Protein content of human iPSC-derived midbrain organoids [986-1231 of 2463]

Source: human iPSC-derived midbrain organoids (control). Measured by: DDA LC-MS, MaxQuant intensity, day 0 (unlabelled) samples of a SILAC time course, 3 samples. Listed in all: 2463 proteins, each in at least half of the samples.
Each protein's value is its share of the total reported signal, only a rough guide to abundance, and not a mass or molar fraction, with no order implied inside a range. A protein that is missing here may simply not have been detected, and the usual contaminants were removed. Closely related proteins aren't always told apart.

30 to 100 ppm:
AP2-associated protein kinase 1 (AAK1); Palmitoyl-protein thioesterase ABHD10, mitochondrial (ABHD10); Golgi resident protein GCP60 (ACBD3); Long-chain-fatty-acid--CoA ligase 4 (ACSL4); Actin-like protein 6A (ACTL6A); Double-stranded RNA-specific adenosine deaminase (ADAR); Adhesion G-protein coupled receptor G1 (ADGRG1); Adenosine kinase (ADK).
Activity-dependent neuroprotector homeobox protein (ADNP); Proteasomal ubiquitin receptor ADRM1 (ADRM1); Adenylosuccinate synthetase isozyme 2 (ADSS2); Arf-GAP with GTPase, ANK repeat and PH domain-containing protein 3 (AGAP3); Agrin (AGRN); Aldehyde dehydrogenase 1A1 (ALDH1A1); Rabankyrin-5 (ANKFY1); AP-3 complex subunit delta-1 (AP3D1).
Rho GTPase-activating protein 1 (ARHGAP1); Rho guanine nucleotide exchange factor 7 (ARHGEF7); AT-rich interactive domain-containing protein 1A (ARID1A); ADP-ribosylation factor-like protein 1 (ARL1); Actin-related protein 2/3 complex subunit 3 (ARPC3); Actin-related protein 2/3 complex subunit 5-like protein (ARPC5L); Probable bifunctional dTTP/UTP pyrophosphatase/methyltransferase protein (ASMTL); Caytaxin (ATCAY).
Sodium/potassium-transporting ATPase subunit beta-2 (ATP1B2); ATP synthase peripheral stalk subunit b, mitochondrial (ATP5PB); ATP synthase peripheral stalk subunit d, mitochondrial (ATP5PD); V-type proton ATPase subunit G 1 (ATP6V1G1); Myc box-dependent-interacting protein 1 (BIN1); Biliverdin reductase A (BLVRA); eIF5-mimic protein 2 (BZW1); eIF5-mimic protein 1 (BZW2).
Carbonic anhydrase 2 (CA2); Calcium-binding protein 39 (CAB39); Cell adhesion molecule 3 (CADM3); Calbindin (CALB1); Calmodulin-regulated spectrin-associated protein 1 (CAMSAP1); Calpain-1 catalytic subunit (CAPN1); Calcium-regulated heat-stable protein 1 (CARHSP1); Histone-arginine methyltransferase CARM1 (CARM1).
Carbonyl reductase [NADPH] 1 (CBR1); Chromobox protein homolog 3 (CBX3); Girdin (CCDC88A); OX-2 membrane glycoprotein (CD200); CUGBP Elav-like family member 2 (CELF2); Chromosome alignment-maintaining phosphoprotein 1 (CHAMP1); Chromodomain-helicase-DNA-binding protein 4 (CHD4); Anamorsin (CIAPIN1).
CLIP-associating protein 1 (CLASP1); Chloride intracellular channel protein 4 (CLIC4); UMP-CMP kinase (CMPK1); Calponin-3 (CNN3); COP9 signalosome complex subunit 7b (COPS7B); Copine-3 (CPNE3); Cleavage and polyadenylation specificity factor subunit 6 (CPSF6); Cleavage and polyadenylation specificity factor subunit 7 (CPSF7).
Capping protein-inhibiting regulator of actin dynamics (CRACD); Crk-like protein (CRKL); Quinone oxidoreductase (CRYZ); Cullin-5 (CUL5); DDB1- and CUL4-associated factor 7 (DCAF7); Protocadherin-16 (DCHS1); Dolichyl-diphosphooligosaccharide--protein glycosyltransferase 48 kDa subunit (DDOST); ATP-dependent RNA helicase DDX42 (DDX42).
Density-regulated protein (DENR); Diablo IAP-binding mitochondrial protein (DIABLO); Disks large-associated protein 4 (DLGAP4); Auxilin (DNAJC6); DnaJ homolog subfamily C member 8 (DNAJC8); Dynein light chain Tctex-type 1 (DYNLT1); Enhancer of mRNA-decapping protein 4 (EDC4); Eukaryotic translation initiation factor 3 subunit E (EIF3E).
Eukaryotic translation initiation factor 3 subunit G (EIF3G); Eukaryotic translation initiation factor 3 subunit I (EIF3I); Eukaryotic translation initiation factor 5 (EIF5); Eukaryotic translation initiation factor 6 (EIF6); Elongin-B (ELOB); Emerin (EMD); Epsin-1 (EPN1); Electron transfer flavoprotein subunit beta (ETFB).
Exocyst complex component 4 (EXOC4); Fatty acid-binding protein 5 (FABP5); Soluble lamin-associated protein of 75 kDa (FAM169A); Protein FAM98B (FAM98B); Squalene synthase (FDFT1); Peptidyl-prolyl cis-trans isomerase FKBP2 (FKBP2); Formin-binding protein 1-like (FNBP1L); FSD1-like protein (FSD1L).
RNA-binding protein FXR2 (FXR2); Glutamine amidotransferase-like class 1 domain-containing protein 3, mitochondrial (GATD3); ARF GTPase-activating protein GIT1 (GIT1); Glycine dehydrogenase (decarboxylating), mitochondrial (GLDC); Glutaredoxin-3 (GLRX3); GMP synthase [glutamine-hydrolyzing] (GMPS); Eukaryotic peptide chain release factor GTP-binding subunit ERF3B (GSPT2); Guanylate kinase (GUK1).
Histone H1.5 (H1-5); Hydroxyacyl-coenzyme A dehydrogenase, mitochondrial (HADH); Beta-hexosaminidase subunit alpha (HEXA); Hepatocyte growth factor-regulated tyrosine kinase substrate (HGS); High mobility group protein HMG-I/HMG-Y (HMGA1); Heterogeneous nuclear ribonucleoprotein L-like (HNRNPLL); Heterogeneous nuclear ribonucleoprotein U-like protein 1 (HNRNPUL1); Hypoxanthine-guanine phosphoribosyltransferase (HPRT1).
Isocitrate dehydrogenase [NAD] subunit alpha, mitochondrial (IDH3A); Isopentenyl-diphosphate Delta-isomerase 1 (IDI1); Kinesin-like protein KIF3B (KIF3B); Kinesin light chain 2 (KLC2); Kinesin light chain 4 (KLC4); Importin subunit alpha-5 (KPNA1); Importin subunit alpha-1 (KPNA2); Lysosome-associated membrane glycoprotein 2 (LAMP2).
Cytosol aminopeptidase (LAP3); Galectin-related protein (LGALSL); Protein ERGIC-53 (LMAN1); U6 snRNA-associated Sm-like protein LSm2 (LSM2); Lanosterol synthase (LSS); Putative RNA-binding protein Luc7-like 2 (LUC7L2); Luc7-like protein 3 (LUC7L3); Microtubule-associated protein 1A (MAP1A).
MAP7 domain-containing protein 1 (MAP7D1); RNA-binding protein Musashi homolog 2 (MSI2); S-methyl-5'-thioadenosine phosphorylase (MTAP); Myotrophin (MTPN); Unconventional myosin-Ib (MYO1B); Alpha-N-acetylgalactosaminidase (NAGA); Nicotinamide phosphoribosyltransferase (NAMPT); N-acetylneuraminate-9-phosphate synthase (NANS).
Gamma-soluble NSF attachment protein (NAPG); NAD(P)H-hydrate epimerase (NAXE); Neurocan core protein (NCAN); Protein NDRG2 (NDRG2); NADH dehydrogenase [ubiquinone] iron-sulfur protein 2, mitochondrial (NDUFS2); NADH dehydrogenase [ubiquinone] flavoprotein 1, mitochondrial (NDUFV1); Adaptin ear-binding coat-associated protein 1 (NECAP1); Ubiquitin-like protein NEDD8 (NEDD8).
GTPase NRas (NRAS); Nuclear receptor-binding protein (NRBP1); Neuronal cell adhesion molecule (NRCAM); Cytosolic purine 5'-nucleotidase (NT5C2); Neurotrimin (NTM); ADP-sugar pyrophosphatase (NUDT5); Nuclear pore complex protein Nup93 (NUP93); Ornithine aminotransferase, mitochondrial (OAT).
Oxysterol-binding protein 1 (OSBP); Polyadenylate-binding protein-interacting protein 1 (PAIP1); 4'-phosphopantetheine phosphatase (PANK4); Bifunctional 3'-phosphoadenosine 5'-phosphosulfate synthase 1 (PAPSS1); Prenylcysteine oxidase 1-like (PCYOX1L); Astrocytic phosphoprotein PEA-15 (PEA15); Phosphopentomutase (PGM2); Phosphoacetylglucosamine mutase (PGM3).
14 kDa phosphohistidine phosphatase (PHPT1); Phosphatidylinositol-binding clathrin assembly protein (PICALM); PITH domain-containing protein 1 (PITHD1); Phosphatidylinositol transfer protein beta isoform (PITPNB); 1-phosphatidylinositol 4,5-bisphosphate phosphodiesterase delta-1 (PLCD1); Liprin-alpha-2 (PPFIA2); Protein phosphatase 1E (PPM1E); Serine/threonine-protein phosphatase PP1-beta catalytic subunit (PPP1CB).
Protein phosphatase 1 regulatory subunit 12A (PPP1R12A); Serine/threonine-protein phosphatase 2A 56 kDa regulatory subunit epsilon isoform (PPP2R5E); Palmitoyl-protein thioesterase 1 (PPT1); Interferon-inducible double-stranded RNA-dependent protein kinase activator A (PRKRA); Protein arginine N-methyltransferase 1 (PRMT1); Proline-rich transmembrane protein 2 (PRRT2); Prosaposin (PSAP); Proteasome subunit alpha type-3 (PSMA3).
Proteasome activator complex subunit 1 (PSME1); Proteasome activator complex subunit 2 (PSME2); Tyrosine-protein phosphatase non-receptor type 23 (PTPN23); Receptor-type tyrosine-protein phosphatase zeta (PTPRZ1); Ras-related protein Rab-3C (RAB3C); Ras-related protein Rab-5C (RAB5C); Ras-related protein Rab-8A (RAB8A); Ras-related protein Ral-A (RALA).
Ras-related protein Rap-1b (RAP1B/RAP1A/RAP1BL); Regulator of chromosome condensation (RCC1); Replication protein A 70 kDa DNA-binding subunit (RPA1); Large ribosomal subunit protein uL5 (RPL11); Large ribosomal subunit protein uL11 (RPL12); Large ribosomal subunit protein eL22 (RPL22); Large ribosomal subunit protein uL3 (RPL3); Large ribosomal subunit protein uL4 (RPL4).
Large ribosomal subunit protein eL6 (RPL6); Small ribosomal subunit protein eS10 (RPS10); Small ribosomal subunit protein eS12 (RPS12); Small ribosomal subunit protein uS13 (RPS18); Small ribosomal subunit protein eS19 (RPS19); Small ribosomal subunit protein eS1 (RPS3A); Small COPII coat GTPase SAR1A (SAR1A); Secretory carrier-associated membrane protein 1 (SCAMP1).
Saccharopine dehydrogenase-like oxidoreductase (SCCPDH); Sec1 family domain-containing protein 1 (SCFD1); Secretogranin-2 (SCG2); Syndecan-3 (SDC3); Protein SEC13 homolog (SEC13); Septin-9 (SEPTIN9); Secreted frizzled-related protein 2 (SFRP2); Adapter SH3BGRL (SH3BGRL).
Superkiller complex protein 8 (SKIC8); Excitatory amino acid transporter 2 (SLC1A2); Electrogenic aspartate/glutamate antiporter SLC25A12, mitochondrial (SLC25A12); ADP/ATP translocase 3 (SLC25A6); Serine/threonine-protein kinase SMG1 (SMG1); Spermine synthase (SMS); U5 small nuclear ribonucleoprotein 40 kDa protein (SNRNP40); Small nuclear ribonucleoprotein Sm D2 (SNRPD2).
Small nuclear ribonucleoprotein Sm D3 (SNRPD3); C-Jun-amino-terminal kinase-interacting protein 4 (SPAG9); Signal recognition particle 14 kDa protein (SRP14); Signal recognition particle subunit SRP68 (SRP68); Serine/arginine repetitive matrix protein 1 (SRRM1); Serine/arginine-rich splicing factor 9 (SRSF9); Signal transducing adapter molecule 1 (STAM); Double-stranded RNA-binding protein Staufen homolog 1 (STAU1).
Striatin-3 (STRN3); Striatin-4 (STRN4); Succinate--CoA ligase [ADP/GDP-forming] subunit alpha, mitochondrial (SUCLG1); SURP and G-patch domain-containing protein 2 (SUGP2); TATA-binding protein-associated factor 2N (TAF15); Tubulointerstitial nephritis antigen-like (TINAGL1); Tropomodulin-2 (TMOD2); Transportin-3 (TNPO3).
Tubulin polymerization-promoting protein (TPPP); Transformer-2 protein homolog alpha (TRA2A); Tumor susceptibility gene 101 protein (TSG101); Tubulin--tyrosine ligase-like protein 12 (TTLL12); Titin (TTN); Twinfilin-2 (TWF2); Ubiquitin-conjugating enzyme E2 L3 (UBE2L3); NEDD8-conjugating enzyme Ubc12 (UBE2M).
Ubiquilin-4 (UBQLN4); Nucleolar transcription factor 1 (UBTF); Ubiquitin recognition factor in ER-associated degradation protein 1 (UFD1); Protein VAC14 homolog (VAC14); Vesicle-associated membrane protein-associated protein B/C (VAPB); Vacuolar protein sorting-associated protein 4A (VPS4A); WD repeat-containing protein 37 (WDR37); WD repeat-containing protein 5 (WDR5).
Methylosome protein WDR77 (WDR77); WD repeat-containing protein 82 (WDR82); Exportin-T (XPOT); YLP motif-containing protein 1 (YLPM1); YTH domain-containing family protein 2 (YTHDF2); DBIRD complex subunit ZNF326 (ZNF326).